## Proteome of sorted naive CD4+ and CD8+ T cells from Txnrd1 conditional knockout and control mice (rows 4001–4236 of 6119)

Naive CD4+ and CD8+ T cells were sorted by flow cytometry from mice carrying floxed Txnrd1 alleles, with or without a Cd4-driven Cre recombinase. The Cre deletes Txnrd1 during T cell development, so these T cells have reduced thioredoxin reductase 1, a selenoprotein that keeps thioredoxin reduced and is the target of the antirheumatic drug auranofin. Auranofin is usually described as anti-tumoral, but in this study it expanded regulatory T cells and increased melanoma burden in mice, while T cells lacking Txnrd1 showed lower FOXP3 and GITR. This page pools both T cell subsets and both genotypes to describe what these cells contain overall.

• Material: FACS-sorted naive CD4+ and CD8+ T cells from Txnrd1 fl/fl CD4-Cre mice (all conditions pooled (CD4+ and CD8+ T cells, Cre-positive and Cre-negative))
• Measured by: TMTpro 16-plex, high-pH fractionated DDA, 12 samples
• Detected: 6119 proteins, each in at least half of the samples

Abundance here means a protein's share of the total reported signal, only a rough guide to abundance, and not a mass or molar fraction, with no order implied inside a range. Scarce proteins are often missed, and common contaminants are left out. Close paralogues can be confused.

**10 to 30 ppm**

| Gene | Protein name |
| --- | --- |
| Aasdhppt | L-aminoadipate-semialdehyde dehydrogenase-phosphopantetheinyl transferase |
| Abcb1a | ATP-dependent translocase ABCB1 |
| Abcg1 | ATP-binding cassette sub-family G member 1 |
| Abhd10 | Palmitoyl-protein thioesterase ABHD10, mitochondrial |
| Abraxas1 | BRCA1-A complex subunit Abraxas 1 |
| Acbd6 | Acyl-CoA-binding domain-containing protein 6 |
| Acsl1 | Long-chain-fatty-acid--CoA ligase 1 |
| Actr10 | Actin-related protein 10 |
| Agpat5 | 1-acyl-sn-glycerol-3-phosphate acyltransferase epsilon |
| Anks1a | Ankyrin repeat and SAM domain-containing protein 1A |
| Ano10 | Anoctamin-10 |
| Ap1s2 | AP-1 complex subunit sigma-2 |
| Arb2a | Cotranscriptional regulator ARB2A |
| Arl1 | ADP-ribosylation factor-like protein 1 |
| Armc6 | Armadillo repeat-containing protein 6 |
| Asf1b | Histone chaperone ASF1B |
| Aspscr1 | Tether containing UBX domain for GLUT4 |
| Atp2c1 | Calcium-transporting ATPase type 2C member 1 |
| Aven | Cell death regulator Aven |
| Bag2 | BAG family molecular chaperone regulator 2 |
| Banp | Protein BANP |
| Bcl10 | B-cell lymphoma/leukemia 10 |
| Becn1 | Beclin-1 |
| Bid | BH3-interacting domain death agonist |
| Brcc3 | Lys-63-specific deubiquitinase BRCC36 |
| Caap1 | Caspase activity and apoptosis inhibitor 1 |
| Cacul1 | CDK2-associated and cullin domain-containing protein 1 |
| Camk1d | Calcium/calmodulin-dependent protein kinase type 1D |
| Ccdc137 | Coiled-coil domain-containing protein 137 |
| Ccdc22 | Coiled-coil domain-containing protein 22 |
| Ccdc97 | Coiled-coil domain-containing protein 97 |
| Ccnb2 | G2/mitotic-specific cyclin-B2 |
| Ccnl1 | Cyclin-L1 |
| Cd28 | T-cell-specific surface glycoprotein CD28 |
| Cdan1 | Codanin-1 |
| Cdkn2aipnl | CDKN2AIP N-terminal-like protein |
| Cep250 | Centrosome-associated protein CEP250 |
| Cep85 | Centrosomal protein of 85 kDa |
| Cert1 | Ceramide transfer protein |
| Ckap2 | Cytoskeleton-associated protein 2 |
| Cog3 | Conserved oligomeric Golgi complex subunit 3 |
| Commd6 | COMM domain-containing protein 6 |
| Cops8 | COP9 signalosome complex subunit 8 |
| Cox15 | Heme A synthase COX15 |
| Cryzl1 | Quinone oxidoreductase-like protein 1 |
| Cyld | Ubiquitin carboxyl-terminal hydrolase CYLD |
| Desi1 | Desumoylating isopeptidase 1 |
| Dhx33 | ATP-dependent RNA helicase DHX33 |
| Diaph2 | Protein diaphanous homolog 2 |
| Dmxl1 | DmX-like protein 1 |
| Dnajb12 | DnaJ homolog subfamily B member 12 |
| Dnajc16 | DnaJ homolog subfamily C member 16 |
| Dnajc24 | DnaJ homolog subfamily C member 24 |
| Dnph1 | 5-hydroxymethyl-dUMP N-hydrolase |
| DSCC1 | Sister chromatid cohesion protein DCC1 |
| Dynlt1 | Dynein light chain Tctex-type 1 |
| Ecsit | Evolutionarily conserved signaling intermediate in Toll pathway, mitochondrial |
| Eef2k | Eukaryotic elongation factor 2 kinase |
| Elf2 | E74-like factor 2 |
| Elovl5 | Very long chain fatty acid elongase 5 |
| Emsy | BRCA2-interacting transcriptional repressor EMSY |
| Endou | Uridylate-specific endoribonuclease |
| Eno3 | Beta-enolase |
| Enoph1 | Enolase-phosphatase E1 |
| Ensa | Alpha-endosulfine |
| Erc1 | ELKS/Rab6-interacting/CAST family member 1 |
| Etnk1 | Ethanolamine kinase 1 |
| Faim | Fas apoptotic inhibitory molecule 1 |
| Fbxo38 | F-box only protein 38 |
| Fcf1 | rRNA-processing protein FCF1 homolog |
| Fgd3 | FYVE, RhoGEF and PH domain-containing protein 3 |
| Fgfr1op2 | FGFR1 oncogene partner 2 homolog |
| Fhip2a | FHF complex subunit HOOK interacting protein 2A |
| Flywch1 | FLYWCH-type zinc finger-containing protein 1 |
| Frmd8 | FERM domain-containing protein 8 |
| Gclc | Glutamate--cysteine ligase catalytic subunit |
| Gemin4 | Gem (Nuclear organelle) associated protein 4 |
| Glul | Glutamine synthetase |
| Gne | Bifunctional UDP-N-acetylglucosamine 2-epimerase/N-acetylmannosamine kinase |
| Gnpat | Dihydroxyacetone phosphate acyltransferase |
| Gpatch4 | G patch domain-containing protein 4 |
| Gpsm1 | G-protein-signaling modulator 1 |
| Gtpbp8 | GTP-binding protein 8 |
| Guf1 | Translation factor Guf1, mitochondrial |
| H1-6 | Histone H1t |
| H2-Aa | H-2 class II histocompatibility antigen, A-Q alpha chain |
| Haus4 | HAUS augmin-like complex subunit 4 |
| Herc1 | HECT-type E3 ubiquitin transferase |
| Hist1h2ap/Hist1h2ao/Hist1h2an/… | Histone H2A type 1-P |
| Hyi | Hydroxypyruvate isomerase |
| Ice1 | Little elongation complex subunit 1 |
| Il2rg | Cytokine receptor common subunit gamma |
| Il4i1 | L-amino-acid oxidase |
| Isca1 | Iron-sulfur cluster assembly 1 homolog, mitochondrial |
| Itgb1bp1 | Integrin beta-1-binding protein 1 |
| Itgb3 | Integrin beta-3 |
| Jakmip1 | Janus kinase and microtubule-interacting protein 1 |
| Jarid2 | Protein Jumonji |
| Junb | Transcription factor JunB |
| Kif20b | Kinesin-like protein KIF20B |
| Kifbp | KIF-binding protein |
| L3mbtl3 | Lethal(3)malignant brain tumor-like protein 3 |
| Letmd1 | LETM1 domain-containing protein 1 |
| Lias | Lipoyl synthase, mitochondrial |
| Lmf2 | Lipase maturation factor 2 |
| Lpcat1 | Lysophosphatidylcholine acyltransferase 1 |
| Mad2l1bp | MAD2L1-binding protein |
| Man1a1 | Mannosyl-oligosaccharide 1,2-alpha-mannosidase IA |
| Med10 | Mediator of RNA polymerase II transcription subunit 10 |
| Med9 | Mediator of RNA polymerase II transcription subunit 9 |
| Mff | Mitochondrial fission factor |
| Mfn1 | Mitofusin-1 |
| Mgat2 | Alpha-1,6-mannosyl-glycoprotein 2-beta-N-acetylglucosaminyltransferase |
| Mgmt | Methylated-DNA--protein-cysteine methyltransferase |
| Micos13 | MICOS complex subunit MIC13 |
| Mkrn2 | E3 ubiquitin-protein ligase makorin-2 |
| Mon2 | Protein MON2 homolog |
| Mpdu1 | Mannose-P-dolichol utilization defect 1 protein |
| Mrgbp | MRG/MORF4L-binding protein |
| Mrps2 | Small ribosomal subunit protein uS2m |
| Mrps26 | Small ribosomal subunit protein mS26 |
| Msl3 | MSL complex subunit 3 |
| Mtfr1l | Mitochondrial fission regulator 1-like |
| Myd88 | Myeloid differentiation primary response protein MyD88 |
| Naa20 | N-alpha-acetyltransferase 20 |
| Ncdn | Neurochondrin |
| Ndufaf3 | NADH dehydrogenase [ubiquinone] 1 alpha subcomplex assembly factor 3 |
| Neb | Nebulin |
| Nisch | Nischarin |
| Nme3 | Nucleoside diphosphate kinase 3 |
| Npl | N-acetylneuraminate lyase |
| Nsmce2 | E3 SUMO-protein ligase NSE2 |
| Ntaq1 | Protein N-terminal glutamine amidohydrolase |
| Nudt2 | Bis(5'-nucleosyl)-tetraphosphatase [asymmetrical] |
| Orc6 | Origin recognition complex subunit 6 |
| Pc | Pyruvate carboxylase, mitochondrial |
| Pcyt1a | Choline-phosphate cytidylyltransferase A |
| Pdcl | Phosducin-like protein |
| Pdxdc1 | Pyridoxal-dependent decarboxylase domain-containing protein 1 |
| Pex3 | Peroxisomal biogenesis factor 3 |
| Pfkm | ATP-dependent 6-phosphofructokinase, muscle type |
| Pgp | Glycerol-3-phosphate phosphatase |
| Pik3c3 | Phosphatidylinositol 3-kinase catalytic subunit type 3 |
| Pikfyve | 1-phosphatidylinositol 3-phosphate 5-kinase |
| Plgrkt | Plasminogen receptor (KT) |
| Pnisr | Arginine/serine-rich protein PNISR |
| Polr2l | DNA-directed RNA polymerases I, II, and III subunit RPABC5 |
| Pou2f1/Pou2f3 | POU domain, class 2, transcription factor 1 |
| Ppm1h | Protein phosphatase 1H |
| Ppp4r1 | Serine/threonine-protein phosphatase 4 regulatory subunit 1 |
| Prpf39 | Pre-mRNA-processing factor 39 |
| Ptcd2 | Pentatricopeptide repeat-containing protein 2, mitochondrial |
| Ptpn12 | Tyrosine-protein phosphatase non-receptor type 12 |
| Ptpre | Receptor-type tyrosine-protein phosphatase epsilon |
| Pts | 6-pyruvoyl tetrahydrobiopterin synthase |
| Pus10 | tRNA pseudouridine synthase Pus10 |
| Q8K039 | Uncharacterized protein KIAA1143 homolog |
| Q9CRC3 | UPF0235 protein C15orf40 homolog |
| Qtrt2 | Queuine tRNA-ribosyltransferase accessory subunit 2 |
| Rab5b | Ras-related protein Rab-5B |
| Rad54l2 | Helicase ARIP4 |
| Ranbp10 | Ran-binding protein 10 |
| Rcbtb2 | RCC1 and BTB domain-containing protein 2 |
| Rfk | Riboflavin kinase |
| Rfx5 | DNA-binding protein Rfx5 |
| Rfx7 | DNA-binding protein RFX7 |
| Rhoh | Rho-related GTP-binding protein RhoH |
| Ring1 | E3 ubiquitin-protein ligase RING1 |
| Rnf14 | E3 ubiquitin-protein ligase RNF14 |
| Rnf214 | RING finger protein 214 |
| Rnf25 | E3 ubiquitin-protein ligase RNF25 |
| Rnf31 | E3 ubiquitin-protein ligase RNF31 |
| Rprd1a | Regulation of nuclear pre-mRNA domain-containing protein 1A |
| Rreb1 | Ras-responsive element-binding protein 1 |
| Rsrc2 | Arginine/serine-rich coiled-coil protein 2 |
| Rufy3 | Protein RUFY3 |
| Sap30 | Histone deacetylase complex subunit SAP30 |
| Scfd2 | Sec1 family domain-containing protein 2 |
| Sdcbp | Syntenin-1 |
| Sdhd | Succinate dehydrogenase [ubiquinone] cytochrome b small subunit, mitochondrial |
| Selenoo | Protein adenylyltransferase SelO, mitochondrial |
| Serpinb6b | NK13 |
| Shc1 | SHC-transforming protein 1 |
| Sigmar1 | Sigma non-opioid intracellular receptor 1 |
| Sike1 | Suppressor of IKBKE 1 |
| Skap2 | Src kinase-associated phosphoprotein 2 |
| Slc29a1 | Equilibrative nucleoside transporter 1 |
| Slc35a4 |  |
| Slc4a2 | Anion exchange protein 2 |
| Slc9a9 | Sodium/hydrogen exchanger 9 |
| Smap1 | Stromal membrane-associated protein 1 |
| Smpd2 | Sphingomyelin phosphodiesterase 2 |
| Snrnp27 | U4/U6.U5 small nuclear ribonucleoprotein 27 kDa protein |
| Soat1 | Sterol O-acyltransferase 1 |
| Spc24 | Kinetochore protein Spc24 |
| Srpk2 | SRSF protein kinase 2 |
| Stx6 | Syntaxin-6 |
| Supt20h | Transcription factor SPT20 homolog |
| Supt7l | STAGA complex 65 subunit gamma |
| Syap1 | Synapse-associated protein 1 |
| Sypl1 | Synaptophysin like 1 |
| Taf8 | Transcription initiation factor TFIID subunit 8 |
| Talpid3 | Protein TALPID3 |
| Tbc1d13 | TBC1 domain family member 13 |
| Tceanc2 | Transcription elongation factor A N-terminal and central domain-containing protein 2 |
| Them4 | Acyl-coenzyme A thioesterase THEM4 |
| Tma16 | Translation machinery-associated protein 16 |
| Tmem245 | Transmembrane protein 245 |
| Tmem260 | Protein O-mannosyl-transferase TMEM260 |
| Tmem30a | Cell cycle control protein 50A |
| Tollip | Toll-interacting protein |
| Trim24 | Transcription intermediary factor 1-alpha |
| Trip4 | Activating signal cointegrator 1 |
| Trmt61a | tRNA (adenine(58)-N(1))-methyltransferase catalytic subunit TRMT61A |
| Trmu | Mitochondrial tRNA-specific 2-thiouridylase 1 |
| Tubgcp4 | Gamma-tubulin complex component 4 |
| Ubac2 | Ubiquitin-associated domain-containing protein 2 |
| Ubl7 | Ubiquitin-like protein 7 |
| Ugdh | UDP-glucose 6-dehydrogenase |
| Unc119b | Protein unc-119 homolog B |
| Unk | RING finger protein unkempt homolog |
| Use1 | Vesicle transport protein USE1 |
| Usp16 | Ubiquitin carboxyl-terminal hydrolase 16 |
| Uvssa | UV-stimulated scaffold protein A |
| Vkorc1l1 | Vitamin K epoxide reductase complex subunit 1-like protein 1 |
| Vps33b | Vacuolar protein sorting-associated protein 33B |
| Vps35l | VPS35 endosomal protein-sorting factor-like |
| Zcrb1 | Zinc finger CCHC-type and RNA-binding motif-containing protein 1 |
| Zfp217 | Zinc finger protein 217 |
| Znf106 | Zinc finger protein 106 |
| Znf219 | Zinc finger protein 219 |
| Znf24 | Zinc finger protein 24 |
| Znf280c | Zinc finger protein 280C |
| Znf330 | Zinc finger protein 330 |
| Znf652 | Zinc finger protein 652 |
| Zyg11b | Protein zyg-11 homolog B |